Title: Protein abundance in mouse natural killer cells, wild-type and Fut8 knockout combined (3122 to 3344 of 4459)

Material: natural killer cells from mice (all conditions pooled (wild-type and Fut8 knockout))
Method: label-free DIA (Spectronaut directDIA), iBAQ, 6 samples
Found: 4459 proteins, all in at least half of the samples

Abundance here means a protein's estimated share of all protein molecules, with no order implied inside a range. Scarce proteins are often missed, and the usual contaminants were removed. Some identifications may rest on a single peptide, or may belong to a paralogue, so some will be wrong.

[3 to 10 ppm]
Aasdhppt (L-aminoadipate-semialdehyde dehydrogenase-phosphopantetheinyl transferase) [Q9CQF6]; Abcd3 (ATP-binding cassette sub-family D member 3) [P55096]; Adap1 (ArfGAP with dual PH domains 1) [E9PY16]; Adcy7 (Adenylate cyclase type 7) [P51829]; Adnp (Activity-dependent neuroprotector homeobox protein) [Q9Z103]; Aftph (Aftiphilin) [Q80WT5]; Agl (4-alpha-glucanotransferase) [F8VPN4]; Airim (AFG2-interacting ribosome maturation factor) [Q499E6].
Ak4 (Adenylate kinase 4, mitochondrial) [Q9WUR9]; Ankle2 (Ankyrin repeat and LEM domain-containing protein 2) [Q6P1H6]; Antkmt (Adenine nucleotide translocase lysine N-methyltransferase) [Q501J2]; Anxa3 (Annexin A3) [O35639]; Ap3m2 (AP-3 complex subunit mu-2) [Q8R2R9]; Asb2 (Ankyrin repeat and SOCS box protein 2) [Q8K0L0]; Ascc3 (Activating signal cointegrator 1 complex subunit 3) [E9PZJ8]; Atad2 (ATPase family AAA domain-containing protein 2) [G3X963].
Atg16l1 (Autophagy-related protein 16-1) [Q8C0J2]; Atp6ap2 (Renin receptor) [Q9CYN9]; B3gat3 (Galactosylgalactosylxylosylprotein 3-beta-glucuronosyltransferase 3) [P58158]; Bag4 (BAG family molecular chaperone regulator 4) [Q8CI61]; Becn1 (Beclin-1) [O88597]; Bloc1s4 (Biogenesis of lysosome-related organelles complex 1 subunit 4) [Q8VED2]; Bphl (Serine hydrolase BPHL) [Q8R164]; Brd2 (Bromodomain-containing protein 2) [Q7JJ13].
C1qtnf6 (Complement C1q tumor necrosis factor-related protein 6) [Q6IR41]; Camk1d (Calcium/calmodulin-dependent protein kinase type 1D) [Q8BW96]; Casp9 (Caspase-9) [Q8C3Q9]; Ccdc137 (Coiled-coil domain-containing protein 137) [Q8R0K4]; Ccdc69 (Coiled-coil domain-containing protein 69) [Q3TCJ8]; Cers5 (Ceramide synthase 5) [Q9D6K9]; Cgas (Cyclic GMP-AMP synthase) [Q8C6L5]; Chaf1b (Chromatin assembly factor 1 subunit B) [Q9D0N7].
Chst12 (Carbohydrate sulfotransferase 12) [Q99LL3]; Cldnd1 (Claudin domain-containing protein 1) [Q9CQX5]; Clnk (Cytokine-dependent hematopoietic cell linker) [Q9QZE2]; Cnnm3 (Metal transporter CNNM3) [Q32NY4]; Cnot10 (CCR4-NOT transcription complex subunit 10) [Q8BH15]; Coa7 (Cytochrome c oxidase assembly factor 7) [Q921H9]; Cog1 (Conserved oligomeric Golgi complex subunit 1) [Q9Z160]; Cog8 (Conserved oligomeric Golgi complex subunit 8) [Q9JJA2].
Coq3 (Ubiquinone biosynthesis O-methyltransferase, mitochondrial) [Q8BMS4]; Coq6 (Ubiquinone biosynthesis monooxygenase COQ6, mitochondrial) [Q8R1S0]; Cox17 (Cytochrome c oxidase copper chaperone) [P56394]; Cradd (Death domain-containing protein CRADD) [O88843]; Dcakd (Dephospho-CoA kinase domain-containing protein) [Q8BHC4]; Ddx50 (ATP-dependent RNA helicase DDX50) [Q99MJ9]; Ddx54 (ATP-dependent RNA helicase DDX54) [Q8K4L0]; Dhdh (Trans-1,2-dihydrobenzene-1,2-diol dehydrogenase) [Q9DBB8].
Dhx8 (ATP-dependent RNA helicase DHX8) [A2A4P0]; Dph5 (Diphthine methyl ester synthase) [Q9CWQ0]; Dpp8 (Dipeptidyl peptidase 8) [Q80YA7]; Dym (Dymeclin) [Q8CHY3]; E2f4 (Transcription factor E2F4) [Q8R0K9]; Ehbp1l1 (EH domain-binding protein 1-like protein 1) [E9QP49]; Eif2ak3 (Eukaryotic translation initiation factor 2-alpha kinase 3) [E9QQ30]; Eif4ebp2 (Eukaryotic translation initiation factor 4E-binding protein 2) [P70445].
Elf2 (ETS-related transcription factor Elf-2) [A0A0B4J1G5]; Endog (Endonuclease G, mitochondrial) [O08600]; Engase (Cytosolic endo-beta-N-acetylglucosaminidase) [Q8BX80]; Enpp5 (Ectonucleotide pyrophosphatase/phosphodiesterase family member 5) [Q9EQG7]; Exog (Nuclease EXOG, mitochondrial) [Q8C163]; Ezh2 (Histone-lysine N-methyltransferase EZH2) [Q61188]; F2r (Proteinase-activated receptor 1) [P30558]; Fam76b (Protein FAM76B) [Q80XP8].
Fam91a1 (Protein FAM91A1) [Q3UVG3]; Fbxl20 (F-box/LRR-repeat protein 20) [Q9CZV8]; Fbxl8 (F-box/LRR-repeat protein 8) [Q8CIG9]; Fbxo30 (F-box only protein 30) [Q8BJL1]; Fcrl6 (Fc receptor-like protein 6) [A1YIY0]; Fgr (Tyrosine-protein kinase Fgr) [P14234]; Fn3krp (Ketosamine-3-kinase) [Q8K274]; Fto (Alpha-ketoglutarate-dependent dioxygenase FTO) [Q8BGW1].
Gfod1 (Glucose-fructose oxidoreductase domain-containing protein 1) [Q3UHD2]; Gm50478 (Predicted gene, 50478) [A0A494BB10]; Gmeb2 (Glucocorticoid modulatory element-binding protein 2) [P58929]; Gpc1 (Glypican-1) [Q9QZF2]; Gtf2h4 (General transcription factor IIH subunit 4) [O70422]; Haus8 (HAUS augmin-like complex subunit 8) [Q99L00]; Hdgfl3 (Hepatoma-derived growth factor-related protein 3) [Q9JMG7]; Heatr5b (HEAT repeat-containing protein 5B) [Q8C547].
Hps4 (BLOC-3 complex member HPS4) [Q99KG7]; Hs2st1 (Heparan sulfate 2-O-sulfotransferase 1) [Q8R3H7]; Ifih1 (Interferon-induced helicase C domain-containing protein 1) [Q8R5F7]; Ifit2 (Ifit2 protein) [Q6GTM0]; Ifit3 (Interferon-induced protein with tetratricopeptide repeats 3) [Q64345]; Ints14 (Integrator complex subunit 14) [Q8R3P6]; Ints5 (Integrator complex subunit 5) [Q8CHT3]; Ipo8 (Importin-8) [Q7TMY7].
Irf2bp1 (Interferon regulatory factor 2-binding protein 1) [Q8R3Y8]; Isoc2b (Isochorismatase domain-containing protein 2B) [Q9DCC7]; Itpr2 (Inositol 1,4,5-trisphosphate-gated calcium channel ITPR2) [Q9Z329]; Jaml (Junctional adhesion molecule-like) [Q80UL9]; Kat8 (Histone acetyltransferase KAT8) [Q9D1P2]; Kif2c (Kinesin-like protein KIF2C) [Q922S8]; Kin (DNA/RNA-binding protein KIN17) [Q8K339]; Klrb1a (Killer cell lectin-like receptor subfamily B member 1A) [A0A0N4SVG1].
Kntc1 (Kinetochore-associated protein 1) [Q8C3Y4]; Lax1 (Lymphocyte transmembrane adapter 1) [Q8BHB3]; Limd1 (LIM domain-containing protein 1) [Q9QXD8]; Lmbrd1 (Lysosomal cobalamin transport escort protein LMBD1) [Q8K0B2]; Lrrc8b (Volume-regulated anion channel subunit LRRC8B) [Q5DU41]; Lrrk1 (Leucine-rich repeat serine/threonine-protein kinase 1) [Q3UHC2]; Mad2l1bp (MAD2L1-binding protein) [Q9DCX1]; Maip1 (m-AAA protease-interacting protein 1, mitochondrial) [Q8BHE8].
Mboat7 (Membrane-bound acylglycerophosphatidylinositol O-acyltransferase MBOAT7) [Q8CHK3]; Mcpt8 (Mast cell protease 8) [P43430]; Mettl7a1 (Methyltransferase-like 7A1) [Q8C6B0]; Mgat5 (Alpha-1,6-mannosylglycoprotein 6-beta-N-acetylglucosaminyltransferase A) [Q8R4G6]; Mier1 (Mesoderm induction early response protein 1) [Q5UAK0]; Mocs1 (Molybdenum cofactor biosynthesis protein 1) [Q5RKZ7]; Mphosph10 (U3 small nucleolar ribonucleoprotein protein MPP10) [Q810V0]; Mrpl57 (Large ribosomal subunit protein mL63) [Q9CQF8].
Mrps24 (Small ribosomal subunit protein uS3m) [Q9CQV5]; Mt-Cyb (Cytochrome b) [P00158]; Mtmr2 (Phosphatidylinositol-3,5-bisphosphate 3-phosphatase MTMR2) [Q9Z2D1]; Mvb12b (Multivesicular body subunit 12B) [Q6KAU4]; Nabp1 (SOSS complex subunit B2) [Q8BGW5]; Ncbp3 (Nuclear cap-binding protein subunit 3) [Q8BZR9]; Ncoa4 (Nuclear receptor coactivator 4) [Q5U4H9]; Ncor1 (Nuclear receptor corepressor 1) [Q5RIM6].
Ndufaf3 (NADH dehydrogenase [ubiquinone] 1 alpha subcomplex assembly factor 3) [Q9JKL4]; Nedd1 (Protein NEDD1) [P33215]; Niban2 (Protein Niban 2) [Q8R1F1]; Nipbl (Nipped-B-like protein) [Q6KCD5]; Noc3l (Nucleolar complex protein 3 homolog) [Q8VI84]; Nr2c2ap (Nuclear receptor 2C2-associated protein) [Q3TV70]; Nr3c1 (Glucocorticoid receptor) [P06537]; Nsmce4a (Non-structural maintenance of chromosomes element 4) [G3XA30].
Nufip2 (FMR1-interacting protein NUFIP2) [Q5F2E7]; Nxn (Nucleoredoxin) [P97346]; Oard1 (ADP-ribose glycohydrolase OARD1) [Q8R5F3]; Oxnad1 (Oxidoreductase NAD-binding domain-containing protein 1) [Q8VE38]; Pald1 (Paladin) [A0A0R4J007]; Parp2 (Poly [ADP-ribose] polymerase 2) [O88554]; Paxbp1 (PAX3- and PAX7-binding protein 1) [P58501]; Paxx (Protein PAXX) [Q8K0Y7].
Pdpr (Pyruvate dehydrogenase phosphatase regulatory subunit, mitochondrial) [Q7TSQ8]; Peak1 (Inactive tyrosine-protein kinase PEAK1) [Q69Z38]; Phykpl (5-phosphohydroxy-L-lysine phospho-lyase) [Q8R1K4]; Plekhf2 (Pleckstrin homology domain-containing family F member 2) [Q91WB4]; Plod3 (Multifunctional procollagen lysine hydroxylase and glycosyltransferase LH3) [Q9R0E1]; Polb (DNA polymerase beta) [Q8K409]; Polr1a (DNA-directed RNA polymerase I subunit RPA1) [O35134]; Polr1b (DNA-directed RNA polymerase I subunit RPA2) [P70700].
Polr1e (DNA-directed RNA polymerase I subunit RPA49) [Q8K202]; Polr1g (DNA-directed RNA polymerase I subunit RPA34) [Q76KJ5]; Pom121 (Nuclear envelope pore membrane protein POM 121) [Q8K3Z9]; Ppp1r21 (Protein phosphatase 1 regulatory subunit 21) [Q3TDD9]; Pptc7 (Protein phosphatase PTC7 homolog) [Q6NVE9]; Prcc (Papillary Renal Cell carcinoma (Translocation-associated)) [Q9EQC8]; Ptpn12 (Tyrosine-protein phosphatase non-receptor type 12) [P35831]; Ralbp1 (RalA-binding protein 1) [Q62172].
Relt (Tumor necrosis factor receptor superfamily member 19L) [Q8BX43]; Rftn1 (Raftlin) [Q6A0D4]; Rhot1 (Mitochondrial Rho GTPase 1) [Q8BG51]; Rhot2 (Mitochondrial Rho GTPase 2) [Q8JZN7]; Rilpl2 (RILP-like protein 2) [Q99LE1]; Rnf113a2 (Ring finger protein 113A2) [Q14B01]; Rngtt (mRNA-capping enzyme) [O55236]; Rpap3 (RNA polymerase II-associated protein 3) [Q9D706].
Rpp25l (Ribonuclease P protein subunit p25-like protein) [Q99JH1]; Rps6kb2 (Ribosomal protein S6 kinase beta-2) [Q9Z1M4]; Rrp1 (Ribosomal RNA processing protein 1 homolog A) [P56183]; Rufy1 (RUN and FYVE domain-containing protein 1) [Q8BIJ7]; Rusf1 (RUS family member 1) [A0A0R4J0B5]; Sco2 (Protein SCO2 homolog, mitochondrial) [Q8VCL2]; Selenoo (Protein adenylyltransferase SelO, mitochondrial) [Q9DBC0]; Sepsecs (O-phosphoseryl-tRNA(Sec) selenium transferase) [Q6P6M7].
Sharpin (Sharpin) [Q91WA6]; Shcbp1 (SHC SH2 domain-binding protein 1) [Q9Z179]; Slc16a10 (Monocarboxylate transporter 10) [Q3U9N9]; Slc25a46 (Mitochondrial outer membrane protein SLC25A46) [Q9CQS4]; Slc27a4 (Long-chain fatty acid transport protein 4) [Q91VE0]; Slc35e1 (Solute carrier family 35 member E1) [Q8CD26]; Slc9a9 (Sodium/hydrogen exchanger 9) [Q8BZ00]; Smarcd1 (SWI/SNF-related matrix-associated actin-dependent regulator of chromatin subfamily D member 1) [Q61466].
Smc5 (Structural maintenance of chromosomes protein 5) [Q8CG46]; Smc6 (Structural maintenance of chromosomes protein 6) [Q924W5]; Spin1 (Spindlin-1) [Q61142]; Spty2d1 (Protein SPT2 homolog) [Q68FG3]; Stat5b (Signal transducer and activator of transcription 5B) [P42232]; Syf2 (Pre-mRNA-splicing factor SYF2) [Q9D198]; Tatdn1 (Deoxyribonuclease TATDN1) [Q6P8M1]; Tax1bp3 (Tax1-binding protein 3) [Q9DBG9].
Tbc1d1 (TBC1 domain family member 1) [Q60949]; Tbc1d10b (TBC1 domain family member 10B) [Q8BHL3]; Tbce (Tubulin-specific chaperone E) [Q8CIV8]; Tbpl1 (TATA box-binding protein-like 1) [P62340]; Timmdc1 (Complex I assembly factor TIMMDC1, mitochondrial) [Q8BUY5]; Tma16 (Translation machinery-associated protein 16) [Q9CR02]; Tmem106a (Transmembrane protein 106A) [Q8VC04]; Tmem263 (Transmembrane protein 263) [Q9DAM7].
Tnks1bp1 (182 kDa tankyrase-1-binding protein) [P58871]; Tnpo2 (Transportin-2) [Q99LG2]; Traf1 (TNF receptor-associated factor 1) [P39428]; Trim30a (Tripartite motif-containing protein 30A) [P15533]; Trim5 (Tripartite motif-containing 5) [E9PV98]; Trmt61a (tRNA (adenine(58)-N(1))-methyltransferase catalytic subunit TRMT61A) [Q80XC2]; Trrap (Transformation/transcription domain-associated protein) [E9QLK7]; Ttc27 (Tetratricopeptide repeat protein 27) [Q8CD92].
Ube2r2 (Ubiquitin-conjugating enzyme E2 R2) [Q6ZWZ2]; Ubl7 (Ubiquitin-like protein 7) [Q91W67]; Ublcp1 (Ubiquitin-like domain-containing CTD phosphatase 1) [Q8BGR9]; Ubr5 (E3 ubiquitin-protein ligase UBR5) [A0A2I3BQS6]; Uckl1 (Uridine-cytidine kinase-like 1) [Q91YL3]; Ugdh (UDP-glucose 6-dehydrogenase) [O70475]; Upf3b (UPF3 regulator of nonsense transcripts homolog B (yeast)) [Q3ULL6]; Vav3 (Guanine nucleotide exchange factor VAV3) [Q9R0C8].
Vps11 (Vacuolar protein sorting-associated protein 11 homolog) [Q91W86]; Vps41 (Vacuolar protein sorting-associated protein 41 homolog) [Q5KU39]; Vps45 (Vacuolar protein sorting-associated protein 45) [P97390]; Wdr48 (WD repeat-containing protein 48) [Q8BH57]; Whr1 (Winged helix repair factor 1) [Q9JHN8]; Wls (Protein wntless homolog) [Q6DID7]; Xrcc1 (DNA repair protein XRCC1) [Q60596]; Yrdc (Threonylcarbamoyl-AMP synthase) [Q3U5F4].
Zc3h7b (Zinc finger CCCH type-containing 7B) [F8VPP8]; Zcchc17 (Zinc finger CCHC domain-containing protein 17) [Q9ESX4]; Zdhhc15 (Palmitoyltransferase ZDHHC15) [Q8BGJ0]; Zdhhc18 (Palmitoyltransferase ZDHHC18) [Q5Y5T2]; Zdhhc21 (Palmitoyltransferase ZDHHC21) [Q9D270]; Zmiz1 (Zinc finger MIZ domain-containing protein 1) [Q6P1E1]; Zng1 (Zinc-regulated GTPase metalloprotein activator 1) [Q8VEH6].